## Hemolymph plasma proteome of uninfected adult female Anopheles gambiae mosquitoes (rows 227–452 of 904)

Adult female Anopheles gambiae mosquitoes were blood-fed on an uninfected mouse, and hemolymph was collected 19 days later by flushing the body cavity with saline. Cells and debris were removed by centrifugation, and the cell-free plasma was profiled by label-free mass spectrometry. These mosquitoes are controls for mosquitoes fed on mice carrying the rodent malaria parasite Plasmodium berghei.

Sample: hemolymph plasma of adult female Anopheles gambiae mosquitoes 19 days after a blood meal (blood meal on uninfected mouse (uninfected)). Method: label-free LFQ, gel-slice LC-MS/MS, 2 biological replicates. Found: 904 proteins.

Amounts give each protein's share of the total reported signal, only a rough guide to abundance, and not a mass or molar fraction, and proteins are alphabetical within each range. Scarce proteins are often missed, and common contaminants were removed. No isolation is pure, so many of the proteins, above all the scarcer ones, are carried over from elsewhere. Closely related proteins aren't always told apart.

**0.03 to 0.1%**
Gene name,Description
AGAP000672,Obg-like ATPase 1
AGAP000953,60S ribosomal protein L10-1
AGAP001899,"fatty acid synthase, animal type"
AGAP001911,60S ribosomal protein L6
AGAP002499,"methylmalonate-semialdehyde dehydrogenase (acylating), mitochondrial"
AGAP002503,4-coumarate:CoA ligase
AGAP002762,Chaperonin containing TCP1 subunit 7
AGAP002914,galactokinase
AGAP002945,bifunctional glutamyl/prolyl-tRNA synthetase
AGAP003246,CLIP-domain serine protease
AGAP003277,cathepsin D
AGAP003405,adenylosuccinate synthase
AGAP003477,Chaperonin containing TCP1 subunit 6
AGAP004203,vitellogenin
AGAP004238,Chaperonin containing TCP1 subunit 1
AGAP004362,glutamate dehydrogenase (NAD(P)+)
AGAP004366,Multifunctional fusion protein
AGAP004394,dipeptidyl-peptidase III
AGAP004396,acetyl-CoA hydrolase/transferase (Precursor)
AGAP004533,cathepsin B
AGAP004919,60S ribosomal protein L15
AGAP005131,40S ribosomal protein S24
AGAP005956,FGGY-family pentulose kinase
AGAP006037,60S ribosomal protein L24
AGAP006366,2-oxoglutarate dehydrogenase E1 component
AGAP006478,Synaptic vesicle membrane protein VAT-1 homolog-like
AGAP006821,acetyl-CoA acyltransferase 2
AGAP007258,aconitate hydratase 1 / homoaconitase
AGAP007699,GTP-binding nuclear protein Ran
AGAP007777,unspecified product
AGAP007975,pyruvate dehydrogenase E2 component (dihydrolipoamide acetyltransferase)
AGAP008305,Phosphoglucomutase
AGAP008596,long-chain-fatty-acid--CoA ligase ACSBG
AGAP008654,thioester-containing protein 12
AGAP008916,60S ribosomal protein L7
AGAP008929,threonyl-tRNA synthetase
AGAP009105,Serine/threonine-protein phosphatase 2A 65 kDa regulatory subunit A beta isoform isoform c
AGAP009172,prolyl oligopeptidase
AGAP009278,phosphorylase kinase alpha/beta subunit
AGAP009505,Chaperonin containing TCP1 subunit 4
AGAP009609,"homogentisate 1,2-dioxygenase"
AGAP009922,salivary purine nucleosidase
AGAP009944,Retinal dehydrogenase 2
AGAP010175,adenylyl cyclase-associated protein 1
AGAP010331,heat shock protein 110kDa
AGAP010545,unspecified product
AGAP010830,thioester-containing protein 9
AGAP011054,thioredoxin peroxidase 2
AGAP011173,60S ribosomal protein L11
AGAP011197,Fibrinogen C-terminal domain-containing protein
AGAP011531,Selenium-binding protein 2
AGAP011790,CLIP-domain serine protease
AGAP012010,unspecified product
AGAP012032,unspecified product
AGAP012407,protein disulfide-isomerase A1
AGAP012641,aldose reductase
AGAP012946,unspecified product
AGAP028725,CLIP-domain serine protease
AGAP029365,unspecified product

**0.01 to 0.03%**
Gene name,Protein name
AGAP000053,Mannose-6-phosphate isomerase
AGAP000278,odorant-binding protein 9
AGAP000315,CLIP-domain serine protease
AGAP000367,glyoxalase domain-containing protein 4
AGAP000526,translation initiation factor 4B
AGAP000534,glutathione synthase
AGAP000562,unspecified product
AGAP000573,CLIP-domain serine protease
AGAP000577,AMP deaminase
AGAP000622,unspecified product
AGAP000705,protein DJ-1
AGAP000756,carboxypeptidase M
AGAP001021,dihydropyrimidine dehydrogenase (NADP+)
AGAP001037,Xaa-Pro aminopeptidase
AGAP001124,Aminomethyltransferase
AGAP001151,14-3-3 protein epsilon
AGAP001279,"protein phosphatase 3, catalytic subunit"
AGAP001299,mannose-1-phosphate guanylyltransferase
AGAP001312,succinyl-CoA synthetase alpha subunit
AGAP001321,unspecified product
AGAP001365,Peptidase S1 domain-containing protein
AGAP001601,Ser/Thr protein phosphatase/nucleotidase
AGAP001621,proline synthetase co-transcribed homolog
AGAP001745,26S proteasome 26S non-ATPase subunit N2
AGAP001805,60S ribosomal protein L13
AGAP001910,40S ribosomal protein S3
AGAP001928,nucleosome assembly protein 1-like 1
AGAP002008,unspecified product
AGAP002015,"dynein heavy chain 1, cytosolic"
AGAP002055,Beta-galactosidase
AGAP002101,isoleucyl-tRNA synthetase
AGAP002122,60S ribosomal protein L32
AGAP002317,amylase
AGAP002337,Eukaryotic translation initiation factor 3 subunit D
AGAP002340,Eukaryotic translation initiation factor 3 subunit A
AGAP002347,N-acetylglucosamine-6-phosphate deacetylase
AGAP002413,Basic leucine zipper and W2 domain-containing protein 1
AGAP002509,unspecified product
AGAP002534,dihydropteridine reductase
AGAP002647,phosphorylase kinase gamma subunit
AGAP002728,Isocitrate dehydrogenase
AGAP002759,Chaperonin containing TCP1 subunit 3
AGAP002764,unspecified product
AGAP002969,asparaginyl-tRNA synthetase
AGAP003003,tyrosyl-tRNA synthetase
AGAP003015,Argininosuccinate synthase
AGAP003021,Clathrin heavy chain
AGAP003077,glutamyl aminopeptidase
AGAP003124,dihydropyrimidinase
AGAP003165,Succinate-semialdehyde dehydrogenase I
AGAP003194,serine protease inhibitor (serpin) 8
AGAP003220,unspecified product
AGAP003236,unspecified product
AGAP003238,N-myc downstream regulated
AGAP003398,nucleosome-remodeling factor 38 kDa subunit
AGAP003462,protein arginine N-methyltransferase 1
AGAP003532,40S ribosomal protein S3a
AGAP003578,aldehyde dehydrogenase (NAD+)
AGAP003583,L-iditol 2-dehydrogenase
AGAP003592,60S ribosomal protein LP0
AGAP003597,histone-lysine N-methyltransferase SUV39H
AGAP003652,aldehyde dehydrogenase (NAD+)
AGAP003722,annexin B10C
AGAP003769,importin beta-3
AGAP003869,cytosol aminopeptidase
AGAP004002,"60 kDa heat shock protein, mitochondrial precursor"
AGAP004031,mitochondrial electron transfer flavoprotein subunit alpha
AGAP004071,fimbrin
AGAP004159,unspecified product
AGAP004192,heat shock 70kDa protein 5
AGAP004212,calreticulin
AGAP004399,phosphoglycerate mutase
AGAP004443,glycogen synthase kinase 3 beta
AGAP004593,EH domain-containing protein 1
AGAP004653,"electron transfer flavoprotein subunit beta, mitochondrial"
AGAP004719,CLIP-domain serine protease
AGAP004739,H/ACA ribonucleoprotein complex subunit 4
AGAP004744,succinyl-CoA ligase beta subunit
AGAP004747,Uncharacterized protein C05D11.1
AGAP004870,tripeptidyl-peptidase II
AGAP004948,duplex-specific nuclease
AGAP005005,AAA_28 domain-containing protein
AGAP005095,actin beta/gamma 1
AGAP005103,unspecified product
AGAP005467,vigilin
AGAP005576,aspartyl-tRNA synthetase
AGAP005802,60S ribosomal protein L8
AGAP005847,hydroxymethylglutaryl-CoA synthase
AGAP005905,unspecified product
AGAP006096,succinyl-CoA transferase
AGAP006327,leucine-rich immune protein (Short)
AGAP006448,cAMP-dependent protein kinase regulator
AGAP006570,myo-inositol-1(or 4)-monophosphatase
AGAP007088,peptidyl-prolyl cis-trans isomerase B (cyclophilin B)
AGAP007123,sarcosine dehydrogenase
AGAP007237,Heme peroxidase 4
AGAP007243,26S proteasome regulatory subunit T6
AGAP007454,leucine-rich immune protein (Short)
AGAP007456,leucine-rich immune protein (Short)
AGAP007491,Sulfhydryl oxidase
AGAP007500,lachesin
AGAP007563,unspecified product
AGAP007580,60S ribosomal protein L18
AGAP007619,cytosolic nonspecific dipeptidase
AGAP007724,glycogenin-1
AGAP007889,UDP-N-acetylglucosamine pyrophosphorylase
AGAP008000,sepiapterin reductase
AGAP008013,unspecified product
AGAP008249,Chaperonin containing TCP1 subunit 5
AGAP008403,unspecified product
AGAP008604,glycyl-tRNA synthetase
AGAP008632,alpha-aminoadipic semialdehyde synthase
AGAP008988,Glutamine synthetase
AGAP009146,unspecified product
AGAP009184,unspecified product
AGAP009193,glutathione S-transferase epsilon class 4
AGAP009221,serine protease inhibitor (serpin) 5
AGAP009694,Chaperonin containing TCP1 subunit 2
AGAP009907,leukotriene-A4 hydrolase
AGAP010056,hexosaminidase
AGAP010139,GMP synthase (glutamine-hydrolysing)
AGAP010147,myosin heavy chain
AGAP010216,60S ribosomal protein L25
AGAP010257,60S ribosomal protein L13a
AGAP010310,eukaryotic peptide chain release factor subunit
AGAP010347,copper-zinc superoxide dismutase 3
AGAP010404,glutathione S-transferase sigma class 1
AGAP010420,valyl-tRNA synthetase
AGAP010421,pyruvate dehydrogenase E1 component subunit beta
AGAP010510,Tubulin beta chain
AGAP010548,Laminin IV type A domain-containing protein
AGAP010588,Chaperonin containing TCP1 subunit 8
AGAP010876,molecular chaperone DnaK
AGAP011051,aldehyde reductase
AGAP011092,polyadenylate-binding protein
AGAP011126,spermidine synthase
AGAP011158,Kynurenine--oxoglutarate transaminase 3 isoform 1
AGAP011166,Serine/threonine-protein phosphatase
AGAP011172,cystathionine gamma-lyase
AGAP011174,26S proteasome regulatory subunit T1
AGAP011190,eukaryotic translation initiation factor 2 subunit alpha
AGAP011424,40S ribosomal protein S16
AGAP011505,unspecified product
AGAP011777,40S ribosomal protein SA
AGAP011872,Ubiquitin-activating enzyme E1
AGAP011895,Uroporphyrinogen decarboxylase
AGAP012034,CLIP domain-containing serine protease
AGAP012072,lactoylglutathione lyase
AGAP012138,60S ribosomal protein L21
AGAP012248,ubiquitin carboxyl-terminal hydrolase 5/13
AGAP012249,ATP-binding cassette transporter (ABC transporter) family F member 2
AGAP012851,"Aldo-keto reductase family 1, member C3"
AGAP012990,40S ribosomal protein S23
AGAP013112,mRNA binding protein
AGAP013120,chitinase
AGAP013166,chitinase
AGAP013181,carboxypeptidase A
AGAP013365,unspecified product
AGAP013400,unspecified product
AGAP013509,"carboxylesterase clade H, member 1"
AGAP028049,Carrier domain-containing protein
AGAP028693,40S ribosomal protein S18
AGAP029385,Lipocln_cytosolic_FA-bd_dom domain-containing protein
AGAP029545,PPM-type phosphatase domain-containing protein
AGAP029577,ATP_bind_3 domain-containing protein
AGAP029602,unspecified product
AGAP029770,CLIP domain-containing serine protease